== yisY AB hydrolase superfamily protein YisY, Bacillus subtilis ==

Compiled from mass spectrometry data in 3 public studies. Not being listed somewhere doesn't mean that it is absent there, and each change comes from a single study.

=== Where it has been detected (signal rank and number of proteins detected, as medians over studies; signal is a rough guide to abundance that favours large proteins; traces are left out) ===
- spores — rank 120 of 1300 (1 study)
- endospores — rank 57 of 140 (1 study)
- spores and germinating cells — rank 310 of 1500 (1 study)